Caenorhabditis elegans Probable cleavage and polyadenylation specificity factor subunit 2 (cpsf-2)

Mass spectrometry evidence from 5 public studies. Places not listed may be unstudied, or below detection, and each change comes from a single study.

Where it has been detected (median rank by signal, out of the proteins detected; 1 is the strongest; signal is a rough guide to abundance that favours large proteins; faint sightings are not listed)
• whole organism	no. 2900 of 4500 (1 study)
• whole body	no. 3600 of 5800 (2 studies, 3300 to 4000)
• whole animal	no. 3800 of 6000 (1 study)

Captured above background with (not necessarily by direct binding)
• DAF-16::TurboID pull-down vs control line pull-down, wild-type background — streptavidin pull-downs of biotinylated proteins from whole Caenorhabditis elegans animals — quantified only in DAF-16 wild type (n=3)